LOC100282643 Ferredoxin--NADP reductase, chloroplastic, Zea mays

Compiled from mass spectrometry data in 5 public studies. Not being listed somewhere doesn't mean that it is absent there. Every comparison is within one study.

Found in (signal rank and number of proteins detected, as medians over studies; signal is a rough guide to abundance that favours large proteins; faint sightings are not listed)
leaf	#90 of 1500 (3 studies, 34 to 1000)
leaf (Zea mays with Bipolaris maydis)	#280 of 680 (1 study)

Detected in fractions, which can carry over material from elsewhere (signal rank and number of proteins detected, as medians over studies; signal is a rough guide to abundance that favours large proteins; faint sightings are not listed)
leaf, depleted of abundant proteins	#33 of 2100 (1 study)

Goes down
drought (10 days) vs well-watered, in inbred B73 — RuBisCO-depleted leaf extracts of maize inbred B73 — 2.2x (n=3)
PEG osmotic stress vs control in tolerant line — leaves of popcorn maize seedlings of the osmotic-tolerant inbred line 1824-2 — quantified only in Tolerant control (n=3)
PEG osmotic stress vs control in sensitive line — leaves of popcorn maize seedlings of the osmotic-sensitive inbred line 1877-3 — 3.3x (n=3)